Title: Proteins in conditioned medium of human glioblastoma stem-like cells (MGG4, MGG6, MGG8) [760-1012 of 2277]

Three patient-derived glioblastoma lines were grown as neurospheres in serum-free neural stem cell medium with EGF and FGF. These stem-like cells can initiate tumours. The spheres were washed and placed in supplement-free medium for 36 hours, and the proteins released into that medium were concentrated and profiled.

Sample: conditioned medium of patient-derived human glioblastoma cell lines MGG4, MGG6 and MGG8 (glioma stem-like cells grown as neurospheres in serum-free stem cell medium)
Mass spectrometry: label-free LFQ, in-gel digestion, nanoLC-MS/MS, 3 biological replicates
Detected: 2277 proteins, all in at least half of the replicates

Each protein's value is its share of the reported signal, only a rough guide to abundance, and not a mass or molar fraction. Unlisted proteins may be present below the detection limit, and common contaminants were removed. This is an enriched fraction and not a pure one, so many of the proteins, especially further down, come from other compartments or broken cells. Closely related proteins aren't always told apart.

760. DCTPP1, dCTP pyrophosphatase 1 | 170 ppm
761. GTF2I, General transcription factor II-I | 170 ppm
762. UGDH, UDP-glucose 6-dehydrogenase | 170 ppm
763. PTER, N-acetyltaurine hydrolase | 170 ppm
764. MYL6, Myosin light polypeptide 6 | 160 ppm
765. MRC2, C-type mannose receptor 2 | 160 ppm
766. AP1M1, AP-1 complex subunit mu-1 | 160 ppm
767. FAHD1, Oxaloacetate tautomerase FAHD1, mitochondrial | 160 ppm
768. CELSR1, Cadherin EGF LAG seven-pass G-type receptor 1 | 160 ppm
769. PLRG1, Pleiotropic regulator 1 | 160 ppm
770. PDAP1, 28 kDa heat- and acid-stable phosphoprotein | 160 ppm
771. ARPC5, Actin-related protein 2/3 complex subunit 5 | 160 ppm
772. MYG1, MYG1 exonuclease | 160 ppm
773. MATN2, Matrilin-2 | 160 ppm
774. ADI1, Acireductone dioxygenase | 160 ppm
775. PPIL1, Peptidyl-prolyl cis-trans isomerase-like 1 | 160 ppm
776. DNMT1, DNA (cytosine-5)-methyltransferase 1 | 160 ppm
777. ASRGL1, Isoaspartyl peptidase/L-asparaginase | 160 ppm
778. XPNPEP1, Xaa-Pro aminopeptidase 1 | 160 ppm
779. PLPBP, Pyridoxal phosphate homeostasis protein | 160 ppm
780. EIF5B, Eukaryotic translation initiation factor 5B | 160 ppm
781. ISOC1, Isochorismatase domain-containing protein 1 | 160 ppm
782. CAPN1, Calpain-1 catalytic subunit | 160 ppm
783. ERAP1, Endoplasmic reticulum aminopeptidase 1 | 160 ppm
784. CBR3, Carbonyl reductase [NADPH] 3 | 160 ppm
785. FRZB, Secreted frizzled-related protein 3 | 160 ppm
786. RTRAF, RNA transcription, translation and transport factor protein | 160 ppm
787. UBE2V1, Ubiquitin-conjugating enzyme E2 variant 1 | 160 ppm
788. NUDT1, Oxidized purine nucleoside triphosphate hydrolase | 160 ppm
789. COPS3, COP9 signalosome complex subunit 3 | 160 ppm
790. COPG1, Coatomer subunit gamma-1 | 160 ppm
791. K7X973 | 160 ppm
792. ALYREF, THO complex subunit 4 | 160 ppm
793. EIF3C/EIF3CL, Eukaryotic translation initiation factor 3 subunit C | 150 ppm
794. CLUH, Clustered mitochondria protein homolog | 150 ppm
795. EIF1AX/EIF1AY, Eukaryotic translation initiation factor 1A, X-chromosomal | 150 ppm
796. ATXN10, Ataxin-10 | 150 ppm
797. ALDH16A1, Aldehyde dehydrogenase family 16 member A1 | 150 ppm
798. SEC24C, Protein transport protein Sec24C | 150 ppm
799. HCFC1, Host cell factor 1 | 150 ppm
800. SUMF2, Inactive C-alpha-formylglycine-generating enzyme 2 | 150 ppm
801. MYH14, Myosin-14 | 150 ppm
802. DCTN2, Dynactin subunit 2 | 150 ppm
803. K7X2W7 | 150 ppm
804. HNRNPA3, Heterogeneous nuclear ribonucleoprotein A3 | 150 ppm
805. PROS1, Vitamin K-dependent protein S | 150 ppm
806. PSMC3, 26S proteasome regulatory subunit 6A | 150 ppm
807. SLC3A2, Amino acid transporter heavy chain SLC3A2 | 150 ppm
808. PSMD12, 26S proteasome non-ATPase regulatory subunit 12 | 150 ppm
809. ECH1, Delta(3,5)-Delta(2,4)-dienoyl-CoA isomerase, mitochondrial | 150 ppm
810. PSMD5, 26S proteasome non-ATPase regulatory subunit 5 | 150 ppm
811. MARS1, Methionine--tRNA ligase, cytoplasmic | 150 ppm
812. MANBA, Beta-mannosidase | 150 ppm
813. CASK, Peripheral plasma membrane protein CASK | 150 ppm
814. PLCB3, 1-phosphatidylinositol 4,5-bisphosphate phosphodiesterase beta-3 | 150 ppm
815. MAP2, Microtubule-associated protein 2 | 140 ppm
816. PSMC2, 26S proteasome regulatory subunit 7 | 140 ppm
817. PSMD7, 26S proteasome non-ATPase regulatory subunit 7 | 140 ppm
818. K7X330 | 140 ppm
819. GLRX3, Glutaredoxin-3 | 140 ppm
820. K7X8J4 | 140 ppm
821. RARS1, Arginine--tRNA ligase, cytoplasmic | 140 ppm
822. HTT, Huntingtin | 140 ppm
823. MIX23, Protein MIX23 | 140 ppm
824. DHX15, ATP-dependent RNA helicase DHX15 | 140 ppm
825. SKP1, S-phase kinase-associated protein 1 | 140 ppm
826. EIF3L, Eukaryotic translation initiation factor 3 subunit L | 140 ppm
827. SDCBP, Syntenin-1 | 140 ppm
828. CNRIP1, CB1 cannabinoid receptor-interacting protein 1 | 140 ppm
829. MYO18A, Unconventional myosin-XVIIIa | 140 ppm
830. K7X838 | 140 ppm
831. PPIF, Peptidyl-prolyl cis-trans isomerase F, mitochondrial | 140 ppm
832. NT5C, 5'(3')-deoxyribonucleotidase, cytosolic type | 140 ppm
833. TFG, Protein TFG | 140 ppm
834. SPAG9, C-Jun-amino-terminal kinase-interacting protein 4 | 140 ppm
835. FAHD2A/FAHD2B, Oxaloacetate tautomerase FAHD2A, mitochondrial | 140 ppm
836. SH3KBP1, SH3 domain-containing kinase-binding protein 1 | 140 ppm
837. DDX17, Probable ATP-dependent RNA helicase DDX17 | 140 ppm
838. COPZ1, Coatomer subunit zeta-1 | 140 ppm
839. POLR2H, DNA-directed RNA polymerases I, II, and III subunit RPABC3 | 140 ppm
840. EIF3J, Eukaryotic translation initiation factor 3 subunit J | 140 ppm
841. SF1, Splicing factor 1 | 140 ppm
842. POLR1A, DNA-directed RNA polymerase I subunit RPA1 | 140 ppm
843. PTMS, Parathymosin | 140 ppm
844. SNRPD1, Small nuclear ribonucleoprotein Sm D1 | 140 ppm
845. MPI, Mannose-6-phosphate isomerase | 140 ppm
846. SEC14L2, SEC14-like protein 2 | 140 ppm
847. DIP2B, Disco-interacting protein 2 homolog B | 140 ppm
848. SARS1, Serine--tRNA ligase, cytoplasmic | 140 ppm
849. LUM, Lumican | 140 ppm, seen in 2 of 3
850. MAN2C1, Alpha-mannosidase 2C1 | 140 ppm
851. MCTS1, Malignant T-cell-amplified sequence 1 | 130 ppm
852. LASP1, LIM and SH3 domain protein 1 | 130 ppm
853. ALCAM, CD166 antigen | 130 ppm
854. QARS1, Glutamine--tRNA ligase | 130 ppm
855. E0TL59 | 130 ppm
856. RPRD1B, Regulation of nuclear pre-mRNA domain-containing protein 1B | 130 ppm
857. ELOB, Elongin-B | 130 ppm
858. PRCP, Lysosomal Pro-X carboxypeptidase | 130 ppm
859. EEF1A2, Elongation factor 1-alpha 2 | 130 ppm
860. HAT1, Histone acetyltransferase type B catalytic subunit | 130 ppm
861. PPP5C, Serine/threonine-protein phosphatase 5 | 130 ppm
862. PSMG3, Proteasome assembly chaperone 3 | 130 ppm
863. DSTN, Destrin | 130 ppm
864. MAP1LC3B, Microtubule-associated protein 1 light chain 3 beta | 130 ppm
865. EIF4A3, Eukaryotic initiation factor 4A-III | 130 ppm
866. LANCL1, Glutathione S-transferase LANCL1 | 130 ppm
867. PPP2R2A, Serine/threonine-protein phosphatase 2A 55 kDa regulatory subunit B alpha isoform | 130 ppm
868. PRKACA, cAMP-dependent protein kinase catalytic subunit alpha | 130 ppm
869. K7XAB2 | 130 ppm
870. CCAR2, Cell cycle and apoptosis regulator protein 2 | 130 ppm, seen in 2 of 3
871. K7XYP7 | 130 ppm
872. EIF3G, Eukaryotic translation initiation factor 3 subunit G | 130 ppm
873. ACSS1, Acetyl-coenzyme A synthetase 2-like, mitochondrial | 130 ppm
874. CCN2, CCN family member 2 | 130 ppm
875. PSMB9, Proteasome subunit beta type-9 | 130 ppm
876. MAN2A2, Alpha-mannosidase 2x | 130 ppm
877. VAPA, Vesicle-associated membrane protein-associated protein A | 130 ppm
878. SAFB, Scaffold attachment factor B1 | 130 ppm
879. MANF, Mesencephalic astrocyte-derived neurotrophic factor | 130 ppm
880. PLBD2, Putative phospholipase B-like 2 | 130 ppm
881. COL9A3, Collagen alpha-3(IX) chain | 130 ppm, seen in 2 of 3
882. PSMC4, 26S proteasome regulatory subunit 6B | 130 ppm
883. PCNP, PEST proteolytic signal-containing nuclear protein | 130 ppm
884. PTPRK, Receptor-type tyrosine-protein phosphatase kappa | 130 ppm
885. QDPR, Dihydropteridine reductase | 130 ppm
886. ASL, Argininosuccinate lyase | 130 ppm
887. EIF2S2, Eukaryotic translation initiation factor 2 subunit 2 | 130 ppm
888. RAC1/RAC2, Ras-related C3 botulinum toxin substrate 1 | 130 ppm
889. PSMD14, 26S proteasome non-ATPase regulatory subunit 14 | 120 ppm
890. ADPRS, ADP-ribosylhydrolase ARH3 | 120 ppm
891. PSMD3, 26S proteasome non-ATPase regulatory subunit 3 | 120 ppm
892. RPS12, Small ribosomal subunit protein eS12 | 120 ppm
893. K7X9E8 | 120 ppm
894. NUTF2, Nuclear transport factor 2 | 120 ppm
895. RAB2A, Ras-related protein Rab-2A | 120 ppm
896. BLVRB, Flavin reductase (NADPH) | 120 ppm
897. GPC6, Glypican-6 | 120 ppm, seen in 2 of 3
898. RIDA, 2-iminobutanoate/2-iminopropanoate deaminase | 120 ppm
899. TRIP11, Thyroid receptor-interacting protein 11 | 120 ppm, seen in 2 of 3
900. COPS6, COP9 signalosome complex subunit 6 | 120 ppm
901. PSMC5, 26S proteasome regulatory subunit 8 | 120 ppm
902. COPS2, COP9 signalosome complex subunit 2 | 120 ppm
903. RNH1, Ribonuclease inhibitor | 120 ppm
904. NT5DC1, 5'-nucleotidase domain-containing protein 1 | 120 ppm
905. AKAP12, A-kinase anchor protein 12 | 120 ppm
906. GALNT2, Polypeptide N-acetylgalactosaminyltransferase 2 | 120 ppm
907. CSF1, Macrophage colony-stimulating factor 1 | 120 ppm
908. PITPNA, Phosphatidylinositol transfer protein alpha isoform | 120 ppm
909. ANXA5, Annexin A5 | 120 ppm
910. ABAT, 4-aminobutyrate aminotransferase, mitochondrial | 120 ppm
911. UBQLN1, Ubiquilin-1 | 120 ppm
912. EIF3I, Eukaryotic translation initiation factor 3 subunit I | 120 ppm
913. PLAT, Tissue-type plasminogen activator | 120 ppm, seen in 2 of 3
914. DTYMK, Thymidylate kinase | 120 ppm
915. K7XM09 | 120 ppm
916. SEMA6A, Semaphorin-6A | 120 ppm, seen in 2 of 3
917. LSAMP, Limbic system-associated membrane protein | 120 ppm
918. RAD23A, UV excision repair protein RAD23 homolog A | 120 ppm
919. CYFIP1, Cytoplasmic FMR1-interacting protein 1 | 120 ppm
920. FUBP1, Far upstream element-binding protein 1 | 120 ppm, seen in 2 of 3
921. TJP1, Tight junction protein 1 | 120 ppm
922. ACYP1, Acylphosphatase-1 | 120 ppm
923. HNRNPDL, Heterogeneous nuclear ribonucleoprotein D-like | 120 ppm
924. PDGFRA, Platelet-derived growth factor receptor alpha | 120 ppm, seen in 2 of 3
925. CTPS1, CTP synthase 1 | 120 ppm
926. RBM3, RNA-binding protein 3 | 120 ppm, seen in 2 of 3
927. LOXL2, Lysyl oxidase homolog 2 | 110 ppm
928. JPT1, Jupiter microtubule associated homolog 1 | 110 ppm
929. F1N514 | 110 ppm
930. LGALS3, Galectin-3 | 110 ppm
931. SEPTIN6, Septin-6 | 110 ppm
932. RAB6A, Ras-related protein Rab-6A | 110 ppm
933. DPYSL3, Dihydropyrimidinase-related protein 3 | 110 ppm
934. PAFAH1B2P68402, Platelet-activating factor acetylhydrolase IB subunit alpha2 | 110 ppm
935. ADK, Adenosine kinase | 110 ppm
936. POFUT1, GDP-fucose protein O-fucosyltransferase 1 | 110 ppm
937. ARF3/ARF1/ARF2, ADP-ribosylation factor 3 | 110 ppm
938. EIF3E, Eukaryotic translation initiation factor 3 subunit E | 110 ppm
939. E0TK10 | 110 ppm
940. E0TJW3 | 110 ppm
941. HNRNPH1, Heterogeneous nuclear ribonucleoprotein H | 110 ppm
942. K7X9C0 | 110 ppm
943. ADA, Adenosine deaminase | 110 ppm
944. PPM1F, Protein phosphatase 1F | 110 ppm
945. H3-3A/H3-5, Histone H3.3 | 110 ppm
946. NAGK, N-acetyl-D-glucosamine kinase | 110 ppm
947. PROCR, Endothelial protein C receptor | 110 ppm
948. FBN1, Fibrillin-1 | 110 ppm
949. RPE, Ribulose-phosphate 3-epimerase | 110 ppm
950. GOLGB1, Golgin subfamily B member 1 | 110 ppm
951. PDCD6, Programmed cell death protein 6 | 110 ppm
952. HAGH, Hydroxyacylglutathione hydrolase, mitochondrial | 110 ppm
953. EIF3F, Eukaryotic translation initiation factor 3 subunit F | 110 ppm
954. EPB41L2, Band 4.1-like protein 2 | 110 ppm
955. EIF4B, Eukaryotic translation initiation factor 4B | 110 ppm
956. SRI, Sorcin | 110 ppm
957. GCLC, Glutamate--cysteine ligase catalytic subunit | 110 ppm
958. CNN3, Calponin-3 | 110 ppm
959. SNRPD2, Small nuclear ribonucleoprotein Sm D2 | 110 ppm
960. AP2A2, AP-2 complex subunit alpha-2 | 110 ppm
961. TIPRL, TIP41-like protein | 110 ppm
962. G3N2F0 | 110 ppm, seen in 2 of 3
963. FAF1, FAS-associated factor 1 | 110 ppm
964. E0TL77 | 110 ppm
965. E0TKY8 | 110 ppm
966. MATR3, Matrin-3 | 110 ppm
967. UFD1, Ubiquitin recognition factor in ER-associated degradation protein 1 | 110 ppm
968. PIN4, Peptidyl-prolyl cis-trans isomerase NIMA-interacting 4 | 110 ppm
969. COL4A1, Collagen alpha-1(IV) chain | 110 ppm
970. APOE, Apolipoprotein E | 110 ppm
971. TIAL1, Nucleolysin TIAR | 110 ppm
972. PTPRS, Receptor-type tyrosine-protein phosphatase S | 110 ppm
973. AASDHPPT, L-aminoadipate-semialdehyde dehydrogenase-phosphopantetheinyl transferase | 110 ppm
974. K7X807 | 110 ppm
975. PSMC6, 26S proteasome regulatory subunit 10B | 110 ppm
976. TPD52, Tumor protein D52 | 110 ppm
977. AIF1L, Allograft inflammatory factor 1-like | 110 ppm
978. SNX12, Sorting nexin-12 | 110 ppm
979. TLN2, Talin-2 | 100 ppm
980. TXNDC12, Thioredoxin domain-containing protein 12 | 100 ppm
981. K7XLU6 | 100 ppm
982. DNAJC9, DnaJ homolog subfamily C member 9 | 100 ppm
983. VBP1, Prefoldin subunit 3 | 100 ppm
984. APRT, Adenine phosphoribosyltransferase | 100 ppm
985. PSMC1, 26S proteasome regulatory subunit 4 | 100 ppm
986. HEBP2, Heme-binding protein 2 | 100 ppm
987. PPT1, Palmitoyl-protein thioesterase 1 | 100 ppm
988. PFDN2, Prefoldin subunit 2 | 100 ppm
989. PSMG4, Proteasome assembly chaperone 4 | 100 ppm
990. PPIE, Peptidyl-prolyl cis-trans isomerase E | 100 ppm
991. ARHGAP1, Rho GTPase-activating protein 1 | 100 ppm
992. TRIM2, Tripartite motif-containing protein 2 | 100 ppm, seen in 2 of 3
993. HMBS, Porphobilinogen deaminase | 100 ppm
994. AK3, GTP:AMP phosphotransferase AK3, mitochondrial | 100 ppm
995. SEC24A, Protein transport protein Sec24A | 100 ppm
996. CTSC, Dipeptidyl peptidase 1 | 100 ppm
997. MTPN, Myotrophin | 100 ppm
998. UCHL3, Ubiquitin carboxyl-terminal hydrolase isozyme L3 | 100 ppm
999. BZW1, eIF5-mimic protein 2 | 100 ppm
1000. DDX42, ATP-dependent RNA helicase DDX42 | 100 ppm, seen in 2 of 3
1001. NCBP1, Nuclear cap-binding protein subunit 1 | 100 ppm
1002. NAA15, N-alpha-acetyltransferase 15, NatA auxiliary subunit | 100 ppm
1003. EIF5, Eukaryotic translation initiation factor 5 | 100 ppm
1004. S100B, Protein S100-B | 100 ppm
1005. KYAT1, Kynurenine--oxoglutarate transaminase 1 | 100 ppm
1006. ITPA, Inosine triphosphate pyrophosphatase | 100 ppm
1007. CIAPIN1, Anamorsin | 100 ppm
1008. USP24, Ubiquitin carboxyl-terminal hydrolase 24 | 99 ppm
1009. EIF2A, Eukaryotic translation initiation factor 2A | 99 ppm
1010. CAPN2, Calpain-2 catalytic subunit | 99 ppm
1011. PTGDS, Prostaglandin-H2 D-isomerase | 99 ppm, seen in 2 of 3
1012. RTCB, RNA-splicing ligase RtcB homolog | 99 ppm